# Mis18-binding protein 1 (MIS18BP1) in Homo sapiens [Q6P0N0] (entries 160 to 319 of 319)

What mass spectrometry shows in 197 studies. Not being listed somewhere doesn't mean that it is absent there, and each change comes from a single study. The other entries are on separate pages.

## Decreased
- chronic heat stress 39 °C for 4 days vs 37 °C, Hsp90α knockout — human HEK293T cells — 2x (n=3)
- chronic heat stress 39 °C for 4 days vs 37 °C, Hsp90β knockout — human HEK293T cells — 1.7x (n=3)
- MVA infection (12 h) vs mock-infected — human HFFF-TERT telomerase-immortalised foreskin fibroblasts — 1.6x (n=2)
- elesclomol with CuCl2 vs vehicle (DMSO) — human HT-1080 fibrosarcoma cells — 1.4x (n=3)
- RSL3 vs vehicle (DMSO) — human HT-1080 fibrosarcoma cells — 1.4x (n=3)
- serum starvation (0.01% FBS, 1 day) vs complete medium — proliferative early-passage human IMR90 lung fibroblasts — quantified only in untreated (n=3)
- hydrogen peroxide (2 h, lysed 24 h later) vs untreated — proliferative early-passage human IMR90 lung fibroblasts — quantified only in untreated (n=3)
- replicative senescence vs proliferative cells — human IMR90 lung fibroblasts — quantified only in Proliferative (n=4)
- replicative senescence vs proliferative, both treated with 8 uM Bortezomib for 4 h — human IMR90 lung fibroblasts — 2.1x (n=4)
- induced hepatocytes vs iPSCs, both control — induced hepatocytes differentiated from human iPSCs in culture vs human induced pluripotent stem cells — quantified only in iPSC control (n=5)
- Ngn2-induced neurons (18 days) vs hiPSCs — human hiPSC-derived Ngn2-induced neurons vs human hiPSCs — 29x (n=2)
- day 2 vs day 0 of neuronal differentiation — H9 human embryonic stem cells differentiating into induced neurons by NGN2 induction — 2.9x (n=2)
- day 4 vs day 0 of neuronal differentiation — H9 human embryonic stem cells differentiating into induced neurons by NGN2 induction — 5.2x (n=2)
- day 6 vs day 0 of neuronal differentiation — H9 human embryonic stem cells differentiating into induced neurons by NGN2 induction — 5.9x (n=2)
- day 8 vs day 0 of neuronal differentiation — H9 human embryonic stem cells differentiating into induced neurons by NGN2 induction — 8.3x (n=2); this study has 2 more such comparisons
- day 7 of neuronal induction vs undifferentiated iPSCs — human iPSC-derived cells carrying doxycycline-inducible NGN2, cultured feeder-free — quantified only in iPSC (n=3)
- day 14 of neuronal induction vs undifferentiated iPSCs — human iPSC-derived cells carrying doxycycline-inducible NGN2, cultured feeder-free — 4x (n=3)
- day 60 vs day 5 of maturation, wild type — human iPSC-derived cardiomyocytes — quantified only in WT day 5 (n=3)
- day 3 of neuronal differentiation vs undifferentiated iPSCs — human KOLF2.1J iPSCs differentiated into neurons in culture — 2.8x (n=5)
- day 7 of neuronal differentiation vs undifferentiated iPSCs — human KOLF2.1J iPSCs differentiated into neurons in culture — quantified only in day 0 (n=5)
- day 10 of neuronal differentiation vs undifferentiated iPSCs — human KOLF2.1J iPSCs differentiated into neurons in culture — quantified only in day 0 (n=5)
- day 14 of neuronal differentiation vs undifferentiated iPSCs — human KOLF2.1J iPSCs differentiated into neurons in culture — quantified only in day 0 (n=5)
- day 28 of neuronal differentiation vs undifferentiated iPSCs — human KOLF2.1J iPSCs differentiated into neurons in culture — 24x (n=5)
- day 3 vs day 0 of doxycycline-induced NGN3 differentiation — human NGN3-inducible iPSC-derived neurons (NGN3m line) differentiated in culture — 2.9x (n=3)
- day 11 of differentiation vs day 0 iPSCs — human Ff-I01 iPSCs differentiated into hepatocyte-like cells in 2D culture — 5.5x (n=3)
- day 13 of differentiation vs day 0 iPSCs — human Ff-I01 iPSCs differentiated into hepatocyte-like cells in 2D culture — 42x (n=3)
- pitavastatin (24 h) vs DMSO, in BRAF-inhibitor resistant cells — human K029A melanoma cells — 1.6x (n=3)
- pitavastatin (24 h) vs DMSO, in LacZ-expressing cells — chronically BRAF-inhibitor adapted human K029A melanoma cells — 1.5x (n=3)
- differentiation day 1 (24 h) vs proliferating myoblasts (day -1) — immortalized human KM155C25 skeletal muscle satellite cells — 1.9x (n=3)
- differentiation day 2 (48 h) vs proliferating myoblasts (day -1) — immortalized human KM155C25 skeletal muscle satellite cells — 2.9x (n=3)
- differentiation day 3 (72 h) vs proliferating myoblasts (day -1) — immortalized human KM155C25 skeletal muscle satellite cells — 3x (n=3)
- differentiation day 4 (96 h) vs proliferating myoblasts (day -1) — immortalized human KM155C25 skeletal muscle satellite cells — 2.9x (n=3)
- CD44 siRNA knockdown vs control — human MDA-MB-231 breast cancer cells — 1.6x (n=3)
- palbociclib (7 days) vs DMSO, in serum-containing medium — human MDA-MB-231 breast cancer cells — 2.9x (n=2)
- palbociclib (7 days) vs DMSO, serum-free medium for the last 24 h — human MDA-MB-231 breast cancer cells — 2.4x (n=3)
- palbociclib (24 h) vs DMSO — human MM.1S multiple myeloma cells — 1.7x (n=2)
- YKL-06-102 (24 h) vs DMSO — human MM.1S multiple myeloma cells — 1.7x (n=2)
- 100 nM crenolanib vs DMSO control — human MOLM-14 acute myeloid leukemia cells — 1.6x (n=3)
- crenolanib plus HPI-1 combination vs DMSO control — human MOLM-14 acute myeloid leukemia cells — 2.2x (n=3)
- ALKAL2 with lorlatinib vs ALKAL2 alone, 24 h — human NB1 neuroblastoma cells — 1.5x (n=2)
- IFN-γ (48 h) vs no IFN-γ, both with PTP4A1 siRNA — human NCI-H1944 lung adenocarcinoma cells — 1.5x (n=3)
- RMC-7977 (24 h) vs DMSO — human PANC-1 pancreatic cancer cells — 1.9x (n=3)
- RMC-7977 (168 h) vs DMSO — human PANC-1 pancreatic cancer cells — 2.5x (n=3)
- 5 uM brequinar (7 days) vs DMSO — human PaTu-8902 pancreatic cancer cells — 1.5x (n=3)
- compound T (48 h) vs DMSO — human PC3 cells — 7x (n=3)
- ZNF217 knockout vs wild type — human RC-K8 lymphoma cell clones — 1.5x (n=4)
- 10-fold excess cysteine vs complete medium (24 h) — human SKBR3 cells — 1.9x (n=3)
- 4 days vs 0 min of differentiation — human pluripotent stem cells differentiating into cerebral organoids — 1.4x (n=4)
- 8 days vs 0 min of differentiation — human pluripotent stem cells differentiating into cerebral organoids — 1.6x (n=4)
- hypoxia vs normoxia, both at pH 6.4 — human SW1222 colorectal cancer cells — 3.2x (n=3)
- acidic pH 6.4 vs pH 7.4, both in hypoxia — human SW1222 colorectal cancer cells — 3.3x (n=3)
- 40 nM bis-HTE-dd-cGAMP for 18 h vs untreated — human THP-1 monocytic cells — 1.7x (n=4)
- 2% DMSO vs N2B27 medium without DMSO — human naive pluripotent stem cells differentiated in 2D culture toward trophectoderm — 1.8x
- prostratin vs untreated — human U1 promonocytic cells latently infected with HIV-1 — 1.4x (n=3)
- Nutlin-3a (24 h) vs DMSO, in parental cells — human U2OS osteosarcoma cells — 1.7x (n=10)
- Nutlin-3a (24 h) vs DMSO, in RFX7 knock-out cells — human U2OS osteosarcoma cells — 2.3x (n=10)

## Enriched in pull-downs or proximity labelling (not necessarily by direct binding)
- BioID-Myc-EYA4 pull-down vs BioID-Myc alone — streptavidin pull-downs of biotinylated proteins from human HEK293T cells expressing BioID-Myc constructs — quantified only in BioID-EYA4 (n=4)
- MAFG miniTurbo pull-down (DMSO) vs NLS-miniTurbo control — streptavidin pull-downs of biotinylated proteins from human HEK293T cells expressing miniTurbo fusions — quantified only in MAFG DMSO (n=2)
- ERα pull-down vs IgG, both DMSO-treated — RIME pull-downs from human MCF-7 cells — quantified only in ER DMSO (n=4)
- ERα pull-down vs IgG, both dTRIM24-treated — RIME pull-downs from human MCF-7 cells — quantified only in ER dTRIM24 (n=4)
- anti-ER pull-down vs rabbit IgG, both DMSO-treated — RIME pull-downs from human MCF7 cells — quantified only in ER DMSO (n=4)
- anti-ER pull-down vs rabbit IgG, both Nutlin-treated — RIME pull-downs from human MCF7 cells — quantified only in ER Nutlin (n=4)
- EZH2 ProtA-TurboID vs IgG control, after DMSO — human NCI-H69 small cell lung cancer cells — 2.3x (n=3)
- TurboID-TRIM52 pull-down vs TurboID-EGFP pull-down, both untreated — streptavidin pull-downs of biotinylated proteins from human RKO cells expressing TurboID-TRIM52 vs streptavidin pull-downs of biotinylated proteins from human RKO cells expressing TurboID-EGFP — 3.2x (n=3)
- RNF4-TULIP2 pull-down vs RNF4-TULIP2-ΔGG pull-down — Ni-NTA pull-downs of RNF4-TULIP2 constructs from human U2OS cells — quantified only in RNF4-TULIP2 (n=2)

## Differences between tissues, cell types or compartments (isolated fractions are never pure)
- fibroblasts vs iPSCs — Homo sapiens — 4.1x lower (n=3)
- foreskin fibroblasts vs H9 embryonic stem cells — Homo sapiens — 1.9x lower (n=3)
- foreskin fibroblasts vs HS980 embryonic stem cells — Homo sapiens — 2x lower (n=3)
- HT-29 cells vs iPSCs — Homo sapiens — 3.2x lower (n=3)
- HUVECs vs iPSCs — Homo sapiens — quantified only in iPSC (n=3)
- nucleus vs whole cell input — human neural stem cells — 5.6x higher (n=4)
- nucleus vs cytosol — human neural stem cells — 7.4x higher (n=4)
- RKO cells vs iPSCs — Homo sapiens — 3.2x lower (n=3)

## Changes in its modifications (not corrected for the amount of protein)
- S1008 phosphorylation (Q6P0N0): SARS-CoV-2 infection (24 h) vs mock — human A549-ACE2 cells — 2.1x lower (n=3)
- S1042 phosphorylation (Q6P0N0): copanlisib plus subasumstat (24 h) vs vehicle control (24 h) — human pancreatic ductal adenocarcinoma cells — 1.5x lower (n=3)
- S110 phosphorylation (Q6P0N0): MRTX1257 (24 h) vs DMSO — human MIA PaCa-2 pancreatic cancer cells — 2.5x lower (n=4)
- S110 phosphorylation (Q6P0N0): vvDD-IL2 vaccinia virus infection vs mock — human PANC-1 pancreatic carcinoma cells — 1.3x lower (n=4)
- S110 phosphorylation (Q6P0N0): copanlisib (24 h) vs vehicle control (24 h) — human pancreatic ductal adenocarcinoma cells — 2.3x lower (n=3)
- S110 phosphorylation (Q6P0N0): copanlisib plus subasumstat (24 h) vs vehicle control (24 h) — human pancreatic ductal adenocarcinoma cells — 2.3x lower (n=3)
- S110 phosphorylation (Q6P0N0): 4 days vs 0 min of differentiation — human pluripotent stem cells differentiating into cerebral organoids — 2x lower (n=4)
- S110 phosphorylation (Q6P0N0): 8 days vs 0 min of differentiation — human pluripotent stem cells differentiating into cerebral organoids — 2.7x lower (n=4)
- S1104 phosphorylation (Q6P0N0): MRTX1257 (24 h) vs DMSO — human MIA PaCa-2 pancreatic cancer cells — 1.5x lower (n=4)
- S1104 phosphorylation (Q6P0N0): copanlisib plus subasumstat (24 h) vs vehicle control (24 h) — human pancreatic ductal adenocarcinoma cells — 2x lower (n=3)
- S1104 phosphorylation (Q6P0N0): DYRK1B-SFB overexpression (doxycycline, 36 h) vs DYRK1B control line — human RPE1 epithelial cells — 1.5x higher (n=2)
- S1104 phosphorylation (Q6P0N0): 4 days vs 0 min of differentiation — human pluripotent stem cells differentiating into cerebral organoids — 1.6x lower (n=4)
- S1104 phosphorylation (Q6P0N0): 8 days vs 0 min of differentiation — human pluripotent stem cells differentiating into cerebral organoids — 2x lower (n=4)
- S1116 phosphorylation (Q6P0N0): vvDD-IL2 vaccinia virus infection vs mock — human PANC-1 pancreatic carcinoma cells — 1.4x lower (n=4)
- S1116 phosphorylation (Q6P0N0): 4 days vs 0 min of differentiation — human pluripotent stem cells differentiating into cerebral organoids — 1.6x lower (n=4)
- S1116 phosphorylation (Q6P0N0): 8 days vs 0 min of differentiation — human pluripotent stem cells differentiating into cerebral organoids — 1.9x lower (n=4)
- S135 phosphorylation (Q6P0N0): 4 days vs 0 min of differentiation — human pluripotent stem cells differentiating into cerebral organoids — 1.7x lower (n=4)
- S135 phosphorylation (Q6P0N0): 8 days vs 0 min of differentiation — human pluripotent stem cells differentiating into cerebral organoids — 1.7x lower (n=4)
- S142 phosphorylation (Q6P0N0): copanlisib (24 h) vs vehicle control (24 h) — human pancreatic ductal adenocarcinoma cells — 2x lower (n=3)
- S142 phosphorylation (Q6P0N0): copanlisib plus subasumstat (24 h) vs vehicle control (24 h) — human pancreatic ductal adenocarcinoma cells — 2.6x lower (n=3)
- S172 phosphorylation (Q6P0N0): 4 days vs 0 min of differentiation — human pluripotent stem cells differentiating into cerebral organoids — 1.8x lower (n=4)
- S172 phosphorylation (Q6P0N0): 8 days vs 0 min of differentiation — human pluripotent stem cells differentiating into cerebral organoids — 2x lower (n=4)
- S192 phosphorylation (Q6P0N0): 10% serum (10 min) vs untreated — human DLD-1 cells — 26x lower (n=4)
- S275 phosphorylation (Q6P0N0): brigatinib (2.5 µM, 24 h) vs untreated — human OVCAR-8 ovarian cancer cells — 1.5x higher (n=3)
- S299 phosphorylation (Q6P0N0): 30 min anti-IgM stimulation vs unstimulated, both with DMSO solvent — human BL-2 Burkitt lymphoma cells — 1.3x higher (n=2)
- S299 phosphorylation (Q6P0N0): 4 days vs 0 min of differentiation — human pluripotent stem cells differentiating into cerebral organoids — 1.4x lower (n=4)
- S299 phosphorylation (Q6P0N0): 8 days vs 0 min of differentiation — human pluripotent stem cells differentiating into cerebral organoids — 1.8x lower (n=4)
- S304 phosphorylation (Q6P0N0): 8 days vs 0 min of differentiation — human pluripotent stem cells differentiating into cerebral organoids — 1.4x lower (n=4)
- S365 phosphorylation (Q6P0N0): brigatinib (2.5 µM, 24 h) vs untreated — human OVCAR-8 ovarian cancer cells — 1.4x higher (n=3)
- S365 phosphorylation (Q6P0N0): 4 days vs 0 min of differentiation — human pluripotent stem cells differentiating into cerebral organoids — 1.7x lower (n=4)
- S365 phosphorylation (Q6P0N0): 8 days vs 0 min of differentiation — human pluripotent stem cells differentiating into cerebral organoids — 2.3x lower (n=4)
- S541 phosphorylation (Q6P0N0): copanlisib (24 h) vs vehicle control (24 h) — human pancreatic ductal adenocarcinoma cells — 2.3x lower (n=3)
- S541 phosphorylation (Q6P0N0): copanlisib plus subasumstat (24 h) vs vehicle control (24 h) — human pancreatic ductal adenocarcinoma cells — 2.5x lower (n=3)
- S552 phosphorylation (Q6P0N0): copanlisib plus subasumstat (24 h) vs vehicle control (24 h) — human pancreatic ductal adenocarcinoma cells — 2.2x lower (n=3)
- S634 phosphorylation (Q6P0N0): 4 days vs 0 min of differentiation — human pluripotent stem cells differentiating into cerebral organoids — 2x lower (n=4)
- S634 phosphorylation (Q6P0N0): 8 days vs 0 min of differentiation — human pluripotent stem cells differentiating into cerebral organoids — 2.3x lower (n=4)
- S690 phosphorylation (Q6P0N0): 500 nM HSND80 (24 h) vs DMSO — human MDA-MB-231 breast cancer cells — 2.1x lower (n=4)
- S690 phosphorylation (Q6P0N0): LB-100 (4 µM, 12 h) vs untreated — human SW-480 colorectal adenocarcinoma cells — 1.6x lower (n=4)
- S739 phosphorylation (Q6P0N0): 30 min anti-IgM stimulation vs unstimulated, both with DMSO solvent — human BL-2 Burkitt lymphoma cells — 1.8x lower (n=2)
- S761 phosphorylation (Q6P0N0): 4 days vs 0 min of differentiation — human pluripotent stem cells differentiating into cerebral organoids — 1.7x lower (n=4)
- S761 phosphorylation (Q6P0N0): 8 days vs 0 min of differentiation — human pluripotent stem cells differentiating into cerebral organoids — 1.9x lower (n=4)
- S824 phosphorylation (Q6P0N0): MRTX1257 (24 h) vs DMSO — human MIA PaCa-2 pancreatic cancer cells — 1.5x lower (n=4)
- S824 phosphorylation (Q6P0N0): cisplatin for 24 h vs untreated, V5-CT45 cells — human OVCAR5 ovarian cancer cells — 1.8x higher (n=4)
- S824 phosphorylation (Q6P0N0): vvDD-IL2 vaccinia virus infection vs mock — human PANC-1 pancreatic carcinoma cells — 1.3x lower (n=4)
- S824 phosphorylation (Q6P0N0): 8 days vs 0 min of differentiation — human pluripotent stem cells differentiating into cerebral organoids — 1.7x lower (n=4)
- S860 phosphorylation (Q6P0N0): HBSS starvation (1 h) vs fed DMEM — human A549 cells — 2x lower (n=6)
- S860 phosphorylation (Q6P0N0): 30 min anti-IgM stimulation vs unstimulated, both with DMSO solvent — human BL-2 Burkitt lymphoma cells — 1.6x lower (n=2)
- S860 phosphorylation (Q6P0N0): cisplatin for 24 h vs untreated, V5 control cells — human OVCAR5 ovarian cancer cells — quantified only in V5 untreated (n=4)
- S860 phosphorylation (Q6P0N0): copanlisib plus subasumstat (24 h) vs vehicle control (24 h) — human pancreatic ductal adenocarcinoma cells — 1.9x lower (n=3)
- S9 phosphorylation (Q6P0N0): vvDD-IL2 vaccinia virus infection vs mock — human PANC-1 pancreatic carcinoma cells — 1.6x lower (n=4)
- S914 phosphorylation (Q6P0N0): cisplatin for 24 h vs untreated, V5 control cells — human OVCAR5 ovarian cancer cells — 6.3x higher (n=4)
- S914 phosphorylation (Q6P0N0): cisplatin for 24 h vs untreated, V5-CT45 cells — human OVCAR5 ovarian cancer cells — 6.3x higher (n=4)
- S914 phosphorylation (Q6P0N0): vvDD-IL2 vaccinia virus infection vs mock — human PANC-1 pancreatic carcinoma cells — 1.6x lower (n=4)
- S914 phosphorylation (Q6P0N0): copanlisib plus subasumstat (24 h) vs vehicle control (24 h) — human pancreatic ductal adenocarcinoma cells — 3.2x lower (n=3)
- S914 phosphorylation (Q6P0N0): ZNF217 knockout vs wild type — human RC-K8 lymphoma cell clones — 1.7x lower (n=4)
- T1024 phosphorylation (Q6P0N0): vvDD-IL2 vaccinia virus infection vs mock — human PANC-1 pancreatic carcinoma cells — 2.1x lower (n=4)
- T1087 phosphorylation (Q6P0N0): 4 days vs 0 min of differentiation — human pluripotent stem cells differentiating into cerebral organoids — 1.7x lower (n=4)
- T1087 phosphorylation (Q6P0N0): 8 days vs 0 min of differentiation — human pluripotent stem cells differentiating into cerebral organoids — 1.9x lower (n=4)
- T147 phosphorylation (Q6P0N0): orthochromatic stage vs polychromatophilic stage — FACS-sorted erythroid cells from in vitro differentiation of human CD34+ hematopoietic stem and progenitor cells — 2.7x lower (n=4)
- T147 phosphorylation (Q6P0N0): 4 days vs 0 min of differentiation — human pluripotent stem cells differentiating into cerebral organoids — 1.7x lower (n=4)
- T147 phosphorylation (Q6P0N0): 8 days vs 0 min of differentiation — human pluripotent stem cells differentiating into cerebral organoids — 2.5x lower (n=4)
- T149 phosphorylation (Q6P0N0): 30 min anti-IgM stimulation vs unstimulated, both with DMSO solvent — human BL-2 Burkitt lymphoma cells — 1.6x lower (n=2)
- T149 phosphorylation (Q6P0N0): copanlisib (24 h) vs vehicle control (24 h) — human pancreatic ductal adenocarcinoma cells — 2.8x lower (n=3)
- T149 phosphorylation (Q6P0N0): copanlisib plus subasumstat (24 h) vs vehicle control (24 h) — human pancreatic ductal adenocarcinoma cells — 2.4x lower (n=3)
- T149 phosphorylation (Q6P0N0): 4 days vs 0 min of differentiation — human pluripotent stem cells differentiating into cerebral organoids — 1.9x lower (n=4)
- T149 phosphorylation (Q6P0N0): 8 days vs 0 min of differentiation — human pluripotent stem cells differentiating into cerebral organoids — 2.5x lower (n=4)
- T161 phosphorylation (Q6P0N0): 30 min anti-IgM stimulation vs unstimulated, both with DMSO solvent — human BL-2 Burkitt lymphoma cells — 1.5x higher (n=2)
- T161 phosphorylation (Q6P0N0): 10% serum (10 min) vs untreated — human BT-474 cells — 3.2x higher (n=4)
- T161 phosphorylation (Q6P0N0): 4 days vs 0 min of differentiation — human pluripotent stem cells differentiating into cerebral organoids — 2.1x lower (n=4)
- T161 phosphorylation (Q6P0N0): 8 days vs 0 min of differentiation — human pluripotent stem cells differentiating into cerebral organoids — 2.1x lower (n=4)
- T603 phosphorylation (Q6P0N0): 30 min anti-IgM stimulation vs unstimulated, both with DMSO solvent — human BL-2 Burkitt lymphoma cells — 2.2x lower (n=2)
- T653 phosphorylation (Q6P0N0): MRTX1257 (24 h) vs DMSO — human NCI-H358 lung cancer cells — 1.6x lower (n=4)
- T653 phosphorylation (Q6P0N0): MRTX1257 (24 h) vs DMSO — human MIA PaCa-2 pancreatic cancer cells — 2.2x lower (n=4)
- T653 phosphorylation (Q6P0N0): brigatinib (2.5 µM, 24 h) vs untreated — human OVCAR-8 ovarian cancer cells — 24x lower (n=3)
- T653 phosphorylation (Q6P0N0): vvDD-IL2 vaccinia virus infection vs mock — human PANC-1 pancreatic carcinoma cells — 2.6x lower (n=4)
- T653 phosphorylation (Q6P0N0): copanlisib (24 h) vs vehicle control (24 h) — human pancreatic ductal adenocarcinoma cells — 3.1x lower (n=3)
- T653 phosphorylation (Q6P0N0): copanlisib plus subasumstat (24 h) vs vehicle control (24 h) — human pancreatic ductal adenocarcinoma cells — 2.4x lower (n=3)
- T653 phosphorylation (Q6P0N0): DYRK1A(WT)-SFB overexpression vs parental — human RPE-1 retinal pigment epithelial cells — 4.6x lower (n=4)
- T653 phosphorylation (Q6P0N0): kinase-dead DYRK1A(K188R)-SFB vs wild-type DYRK1A-SFB overexpression — human RPE-1 retinal pigment epithelial cells — 3.7x higher (n=4)
- T653 phosphorylation (Q6P0N0): 4 days vs 0 min of differentiation — human pluripotent stem cells differentiating into cerebral organoids — 1.8x lower (n=4)
- T653 phosphorylation (Q6P0N0): 8 days vs 0 min of differentiation — human pluripotent stem cells differentiating into cerebral organoids — 2.4x lower (n=4)
- T702 phosphorylation (Q6P0N0): 30 min anti-IgM stimulation vs unstimulated, both with DMSO solvent — human BL-2 Burkitt lymphoma cells — 1.4x higher (n=2)
- T702 phosphorylation (Q6P0N0): copanlisib (24 h) vs vehicle control (24 h) — human pancreatic ductal adenocarcinoma cells — 1.7x lower (n=3)
- T702 phosphorylation (Q6P0N0): copanlisib plus subasumstat (24 h) vs vehicle control (24 h) — human pancreatic ductal adenocarcinoma cells — 1.9x lower (n=3)
- T702 phosphorylation (Q6P0N0): 4 days vs 0 min of differentiation — human pluripotent stem cells differentiating into cerebral organoids — 1.4x lower (n=4)
- T821 phosphorylation (Q6P0N0): cisplatin for 24 h vs untreated, V5-CT45 cells — human OVCAR5 ovarian cancer cells — 1.8x higher (n=4)
- T821 and/or S824 phosphorylation (Q6P0N0): doxycycline-induced KRAS G12D vs vehicle — human iPSC-derived alveolar epithelial type 2 cells carrying doxycycline-inducible KRAS G12D — 1.3x lower (n=4)